**gad-1, Gastrulation defective protein 1 in Caenorhabditis elegans [O16519]**

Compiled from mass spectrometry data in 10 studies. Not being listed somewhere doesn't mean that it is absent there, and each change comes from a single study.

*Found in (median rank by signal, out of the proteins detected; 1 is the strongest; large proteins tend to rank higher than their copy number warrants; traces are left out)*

  young adult | #2200 of 5400 (1 study)
  whole organism | #2800 of 5300 (1 study)
  whole body | #3200 of 5700 (2 studies, 2800 to 3500)
  whole animal | #3000 of 5000 (3 studies, 2200 to 3400)
  L4 larva | #3900 of 6000 (1 study)

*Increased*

  whole adult C. elegans worms | day 5 vs day 1 of adulthood, wild type | 1.8× (n=4)
  whole adult C. elegans worms | day 15 vs day 1 of adulthood, wild type | 2× (n=4)

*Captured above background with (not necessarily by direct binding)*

  oligo(dT) pull-downs from young adult wild-type Caenorhabditis elegans worms | UV-crosslinked vs non-crosslinked oligo(dT) capture, wild type | 72× (n=2)
  oligo(dT) pull-downs from young adult vhl-1(ok161) mutant Caenorhabditis elegans worms | UV-crosslinked vs non-crosslinked oligo(dT) capture, vhl-1(ok161) mutant | 36× (n=2)

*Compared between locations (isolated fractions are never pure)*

  Caenorhabditis elegans | gonad vs intestine, tissue pooled from five worms | 9.7× higher (n=4)